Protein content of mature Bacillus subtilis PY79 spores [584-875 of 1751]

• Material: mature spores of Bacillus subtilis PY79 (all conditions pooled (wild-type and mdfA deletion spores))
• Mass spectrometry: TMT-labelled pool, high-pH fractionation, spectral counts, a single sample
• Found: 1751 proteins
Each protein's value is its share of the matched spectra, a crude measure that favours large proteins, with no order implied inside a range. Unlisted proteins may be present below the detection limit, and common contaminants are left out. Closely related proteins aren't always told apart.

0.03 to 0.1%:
• Carboxylic ester hydrolase (A0A097NV20)
• Uncharacterized protein (A0A0D1L7E7)
• asparaginase (ansA)
• N-acetyl-gamma-glutamyl-phosphate reductase (argC)
• Ornithine carbamoyltransferase (argF)
• Argininosuccinate lyase (argH)
• Shikimate kinase (aroK)
• ABC transporter membrane-spanning permease-glutamine transport (artQ)
• ATP synthase epsilon chain (atpC)
• SRPBCC domain-containing protein (B4122_0086)
• Uncharacterized protein (B4122_0405)
• Glycerophosphodiester phosphodiesterase (B4122_0464)
• YtxH domain-containing protein (B4122_0503)
• Nucleotide-binding protein B4122_0633 (B4122_0633)
• DUF2268 domain-containing protein (B4122_0670)
• DUF1989 domain-containing protein (B4122_1035)
• Amidohydrolase (B4122_1048)
• Zinc ABC transporter periplasmic-binding protein ZnuA (B4122_1064)
• YtoQ family protein (B4122_1266)
• Transcriptional regulatory protein WalR (B4122_1325)
• NGNG-dimethylarginine dimethylaminohydrolase 1 (B4122_1593)
• UDP-glucose 6-dehydrogenase (B4122_1836)
• Reverse transcriptase-like protein (B4122_2067)
• Riboflavin biosynthesis protein RibD (B4122_2205)
• Cytidine deaminase (B4122_2427)
• Membrane protein containing HD superfamily hydrolase domain (B4122_2430)
• GatB/YqeY domain-containing protein (B4122_2437)
• Hydrolase HAD subfamily IIIA (B4122_2467)
• PTS system trehalose-specific IIB component / PTS system trehalose-specific IIC component (B4122_2972)
• Carbohydrate Esterase Family 4 (B4122_2992)
• 2-hydroxy-3-oxopropionate reductase (B4122_2993)
• Dihydrolipoyl dehydrogenase (B4122_3004)
• YURZ protein (B4122_3185)
• Unspecified monosaccharide ABC transport system ATP-binding protein (B4122_3353)
• Oxidoreductase (B4122_3397)
• CdaA regulatory protein CdaR (B4122_3930)
• Catalase (B4122_4368)
• DltE (B4122_4423)
• N-acetyldiaminopimelate deacetylase (B4122_4639)
• Threonylcarbamoyl-AMP synthase (B4122_4691)
• D-ribose pyranase (B4122_4805)
• Dihydro-4-hydroxyphenylpyruvate reductase (NADH) (B4122_4878)
• Bacilliredoxin BrxB (brxB)
• Bacillithiol biosynthesis deacetylase BshB2 (bshB2)
• Cephalosporin C deacetylase (cah)
• Central glycolytic s regulator (cggR)
• Chemotaxis protein CheW (cheW)
• ATP-dependent protease subunit ClpQ (clpQ)
• Spore coat protein CotJB (cotJB)
• Inner spore coat protein CotNE (cotNE)
• CotW_BACSU (cotW)
• C-terminal processing peptidase (ctpA)
• Sporulation-specific N-acetylmuramoyl-L-alanine amidase (cwlC)
• Cell wall hydrolase (cwlJ)
• Protease DdcP (ddcP)
• Two component response regulater (degU)
• Septation ring formation regulator EzrA (ezrA)
• Beta-ketoacyl-[acyl-carrier-protein] synthase III (fabH)
• Formaldehyde dehydrogenase, glutathione-independent (fdhA)
• Aldehyde dehydrogenase (gabD)
• Galactokinase (galK)
• Glyceraldehyde-3-phosphate dehydrogenase (gapB)
• Glycine cleavage system H protein (gcvH)
• Probable glycine dehydrogenase (decarboxylating) subunit 1 (gcvPA)
• Spore germination receptor protein GerAA (gerAA)
• Spore germination protein GerKC (gerKC)
• Glucose kinase GlcK (glcK)
• Bifunctional protein GlmU (glmU)
• HAD family hydrolase (glpW)
• Methylglyoxalase (glxB)
• Glycine--tRNA ligase alpha subunit (glyQ)
• Guanylate kinase (gmk)
• 6-phosphogluconate dehydrogenase, decarboxylating (gnd)
• Glutamate-1-semialdehyde 2,1-aminomutase (gsaB)
• DNA helicase IV (helD)
• Heptaprenyl diphosphate synthase component 2 (hepT)
• 1-(5-phosphoribosyl)-5-[(5-phosphoribosylamino)methylideneamino] imidazole-4-carboxamide isomerase (hisA)
• Histidinol dehydrogenase (hisD)
• ATP phosphoribosyltransferase regulatory subunit (hisZ)
• 2-C-methyl-D-erythritol 2,4-cyclodiphosphate synthase (ispF)
• Diacylglycerol kinase family lipid kinase (J5227_00615)
• Cysteine desulfurase (J5227_03415)
• YpdA family putative bacillithiol disulfide reductase (J5227_08705)
• LD-carboxypeptidase (J5227_10915)
• YozQ family protein (J5227_14355)
• 4-deoxy-L-threo-5-hexosulose-uronate ketol-isomerase (kduI)
• Signal peptidase I (lepB)
• 2-isopropylmalate synthase (leuA)
• LexA repressor (lexA)
• Methionine aminopeptidase (map)
• Bifunctional cystathionine gamma-lyase/homocysteine desulfhydrase (mccB)
• Ring-cleaving dioxygenase (mhqA)
• NAD-dependent malic enzyme (mleA)
• Acetyl-CoA C-acetyltransferase (mmgA)
• Manganese ABC transporter substrate-binding protein/adhesin MntA (mntA)
• Methylthioribose kinase (mtnK)
• UDP-N-acetylmuramoyl-tripeptide--D-alanyl-D-alanine ligase (murF)
• Probable endonuclease 4 (nfo)
• Oxygen-insensitive NADPH nitroreductase (nfsA)
• 2-hydroxy-3-oxopropionate reductase (ohaC)
• Oligopeptide ABC transporter ATP-binding protein OppF (oppF)
• Hydrolase (P5633_09135)
• Spore coat protein (P5633_19360)
• Phenolic acid decarboxylase (padC)
• Di/tri-peptidase (papB)
• Phosphatase PhoE (phoE)
• Alkaline phosphatase synthesis transcriptional regulatory protein PhoP (phoP)
• 1-acyl-sn-glycerol-3-phosphate acyltransferase (plsC)
• Serine protein kinase (PrkA protein) P-loop containing (prkA)
• Gamma-glutamyl phosphate reductase (proA)
• Peptidyl-tRNA hydrolase (pth)
• Phosphoribosylamine--glycine ligase (purD)
• 5-oxoprolinase subunit A (pxpA)
• YodI (QL281_01080)
• Redox-sensing transcriptional repressor Rex (rex)
• Bifunctional riboflavin kinase/FAD synthetase (ribF)
• 2-iminobutanoate/2-iminopropanoate deaminase (ridA)
• Ribosome maturation factor RimM (rimM)
• 23S rRNA (Guanosine(2251)-2'-O)-methyltransferase RlmB (rlmB)
• Class I SAM-dependent RNA methyltransferase (rlmKB)
• Pseudouridine synthase (rluD)
• RluA family pseudouridine synthase (rluDA)
• Ribonuclease 3 (rnc)
• Ribonuclease PH (rph)
• 50S ribosomal protein L20 (rplT)
• Large ribosomal subunit protein bL31 (rpmE)
• 50S ribosomal protein L31 (rpmEB)
• Small ribosomal subunit biogenesis GTPase RsgA (rsgA)
• Ribosomal RNA small subunit methyltransferase G (rsmG)
• DegV family protein (SC09_Contig19orf00392)
• Mannose-6-phosphate isomerase (SC09_Contig19orf00535)
• VOC domain-containing protein (SC09_Contig25orf00084)
• 6-phospho-beta-glucosidase (SC09_Contig25orf00823)
• 6-phospho-beta-glucosidase (SC09_Contig28orf00065)
• LysM peptidoglycan-binding domain-containing protein (SC09_Contig28orf00355)
• 2,3-dihydroxybenzoate-AMP ligase (SC09_contig4orf00151)
• Cytokinin riboside 5'-monophosphate phosphoribohydrolase (SC09_contig4orf00647)
• RNA polymerase sigma factor (sigF)
• Chromosome partition protein Smc (smc)
• Arginine decarboxylase (speA)
• Stage 0 sporulation protein Spo0J (spo0J)
• Stage III sporulation protein AG (spoIIIAG)
• serine-type D-Ala-D-Ala carboxypeptidase (spoVD)
• Fe-S cluster assembly sulfur transfer protein SufU (sufU)
• Probable tRNA sulfurtransferase (thiI)
• Rhodanese-related sulfurtransferase (trhO)
• tRNA pseudouridine synthase B (truB)
• Teichuronic acid biosynthesis protein TuaC (tuaC)
• UV DNA damage endonuclease (uvsE)
• UDP-N-acetylglucosamine 2-epimerase (non-hydrolyzing) (wecB)
• Forespore shell protein (yabP)
• RNA binding protein contains ribosomal protein S1 domain (yabR)
• Stress adaptation protein (yceD)
• YckD family protein (yckD)
• GNAT family protein (ydaF)
• CamS family sex pheromone protein (yerH)
• Ferritin family protein (yhjR)
• Probable GTP-binding protein EngB (yihA)
• Mandelate racemase/muconate lactonizing enzyme family protein (yitF)
• Spore coat protein (yjbX)
• Esterase family protein (yjcH)
• UPF0223 protein QL281_20500 (yktA)
• UPF0637 protein B4122_4437 (yktB)
• YkuJ family protein (ykuJ)
• DUF177 domain-containing protein (ylbN)
• 2',3'-cyclic-nucleotide 2'-phosphodiesterase (ymdB)
• UPF0154 protein B4122_0105 (yneF)
• CoA-binding protein (yneT)
• Transcriptional regulator YodB (yodB)
• Fatty acid biosynthesis protein YqhY (yqhY)
• NAD(P)-dependent oxidoreductase (ytbQ)
• carbonic anhydrase (ytiB)
• CBS domain-containing protein (ytoI)
• M42 family metallopeptidase (ytoP)
• Thioredoxin family protein (ytpP)
• Rhodanese-like domain protein (ytwF)
• General stress protein 13 (yugI)
• Phosphatidylglycerophosphatase A family protein (yutG)

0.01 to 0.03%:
• Transcriptional regulator for transition stateprotein (A0A063X7Z2)
• Lipoprotein (A0A0D1KAZ0)
• Riboflavin synthase (A0A162S9J3)
• Integral inner membrane protein (B4122_0097)
• asparagine synthase (glutamine-hydrolyzing) (B4122_0590)
• 510-methylenetetrahydrofolate reductase (B4122_0632)
• Cystathionine gamma-synthase O-acetylhomoserine sulfhydrylase (B4122_0729)
• Phenazine biosynthesis protein PhzF like (B4122_1172)
• Uroporphyrinogen-III synthase (B4122_1503)
• Hsp20/alpha crystallin family protein (B4122_2097)
• Signal peptidase I (B4122_2207)
• ADP-ribose pyrophosphatase (B4122_2244)
• Aldo/keto reductase (B4122_2246)
• protein-serine/threonine phosphatase (B4122_2743)
• ABC transporter ATP-binding protein uup (B4122_2781)
• Transporter (B4122_2914)
• cysteine-S-conjugate beta-lyase (B4122_3365)
• YugN-like family protein (B4122_3376)
• Probable nicotinate-nucleotide pyrophosphorylase [carboxylating] (B4122_3675)
• TPR repeat protein (B4122_3756)
• Promiscuous sugar phosphatase YidA haloacid dehalogenase-like phosphatase family (B4122_4312)
• DUF4352 domain-containing protein (B4122_4389)
• Amino acid transporter (bcaP)
• Transcriptional regulator CcpC (ccpC)
• Diadenylate cyclase (cdaA)
• Chemotaxis protein CheA (cheA)
• Cysteine metabolism transcriptional regulator CymR (cymR)
• Diacylglycerol kinase (dagK)
• 3'-5' exonuclease DinG (dinG)
• DNA integrity scanning protein DisA (disA)
• Chromosomal replication initiator protein DnaA (dnaA)
• DNA-directed DNA polymerase (dnaX)
• Dipicolinate synthase subunit B (dpaB)
• Ferredoxin (fer)
• Dihydroneopterin aldolase (folB)
• Beta-galactosidase (ganA)
• Spore germination protein GerPC (gerPC)
• Cell cycle protein GpsB (gpsB)
• GMP reductase (guaC)
• 4-diphosphocytidyl-2-C-methyl-D-erythritol kinase (ispE)
• DUF421 domain-containing protein (J5227_02160)
• YusG family protein (J5227_05130)
• Fumarylacetoacetate hydrolase family protein (J5227_05375)
• L,D-transpeptidase family protein (J5227_11480)
• 5-methyltetrahydropteroyltriglutamate--homocysteine S-methyltransferase (J5227_19555)
• RNA-binding protein KhpB (jag)
• Ktr system potassium transporter KtrC (ktrC)
• Octanoyltransferase LipM (lipM)
• Lactate utilization protein A (lutA)
• Polyisoprenyl-teichoic acid--peptidoglycan teichoic acid transferase TagU (lytR)
• Two-component system response regulator MaeM (maeM)
• 2-oxoglutarate/malate translocator (maeS)
• Protein-arginine kinase activator protein McsA (mcsA)
• 2-succinyl-5-enolpyruvyl-6-hydroxy-3-cyclohexene-1-carboxylate synthase (menD)
• Isochorismate synthase MenF (menF)
• Probable septum site-determining protein MinC (minC)
• Methylthioribose-1-phosphate isomerase (mtnA)
• Pantoate--beta-alanine ligase (panC)
• histidine kinase (phoR)
• Putative pyruvate, phosphate dikinase regulatory protein (ppsR)
• Phosphoribosylformylglycinamidine synthase subunit PurL (purL)
• Pur operon repressor (purR)
• Dihydroorotase (pyrC)
• Response regulator aspartate phosphatase RapB (rapB)
• Ribonuclease HIII (rnhC)
• DNA-directed RNA polymerase subunit epsilon (rnpZA)
• Ribose 5-phosphate isomerase B (rpiB)
• Ribosomal silencing factor RsfS (rsfS)
• Glycerol uptake operon antiterminator regulatory protein (SC09_Contig19orf00126)
• DUF2564 family protein (SC09_Contig24orf00258)
• Metabolite dehydrogenase, NAD-binding (SC09_Contig24orf00560)
• TRAM domain-containing protein (SC09_Contig25orf00316)
• Lipoprotein (SC09_Contig25orf00344)
• Inositol utilization protein I (SC09_Contig28orf00142)
• Membrane protein (seaA)
• RNA polymerase sigma factor (sigE)
• Sporulation initiation inhibitor protein Soj (soj)
• Putative septation protein SpoVG (spoVG)
• Stage V sporulation protein (spoVS)
• Signal peptide peptidase SppA (sppA)
• Glucose-1-phosphate thymidylyltransferase (spsI)
• Small, acid-soluble spore protein P (sspP)
• Teichoic acids export ABC transporter ATP-binding subunit TagH (tagH)
• CsdL protein of the HesA/MoeB/ThiF family part of the CsdA-E-L sulfur transfer pathway (tcdA)
• tRNA(Ile)-lysidine synthase (tilS)
• tRNA (guanine-N(7)-)-methyltransferase (trmB)
• Tryptophan synthase subunit beta (trpB)
• Biosynthesis of teichuronic acid (tuaG)
• Uridine kinase (udk)
• Toxic anion resistance protein (yceH)
• Aldo/keto reductase (ycsN)
• ABC transporter ATP-binding protein (ydbJ)
• General stress protein 18 (yfkM)
• MFS transporter (yhcA)
• Hemolysin family protein (yhdP)
• DUF445 domain-containing protein (yheB)
• NAD kinase (yjbN)
• DinB family protein (yjoA)
• ATP-binding cassette domain-containing protein (ykfD)
• Cof-type HAD-IIB family hydrolase (ykrA)
• YugN family protein (ylbA)
• Aminotransferase class I/II-fold pyridoxal phosphate-dependent enzyme (ynbB)
• ATP-dependent DNA helicase (ypvA)
• TlyA family RNA methyltransferase (yqxC)
• Spore gernimation protein GerQ (yraG)
• Hemolysin family protein (yrkA)
• Metallophosphoesterase (ysnB)
• Alpha/beta hydrolase family protein (ytmA)
• Phospholipase YtpA (ytpA)
• Benzil reductase (yueD)
• Alpha/beta hydrolase (yugF)
• Arsenate reductase family protein (yusI)
• NAD(P)/FAD-dependent oxidoreductase (yutJ)
• DUF1934 domain-containing protein (ywiB)